**Q43691 Trypsin/alpha-amylase inhibitor CMX2, Triticum aestivum**

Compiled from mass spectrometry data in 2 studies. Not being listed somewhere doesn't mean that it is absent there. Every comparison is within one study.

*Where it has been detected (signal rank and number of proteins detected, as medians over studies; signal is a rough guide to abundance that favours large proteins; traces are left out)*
- sourdough bread (microbial community with Triticum aestivum) — #460 of 1800 (1 study)
- yeast bread (Triticum aestivum with Saccharomyces cerevisiae) — #440 of 1400 (1 study)

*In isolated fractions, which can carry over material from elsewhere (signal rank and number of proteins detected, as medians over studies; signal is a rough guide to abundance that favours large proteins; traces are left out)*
- grain flour, albumin/globulin extract — #140 of 530 (1 study)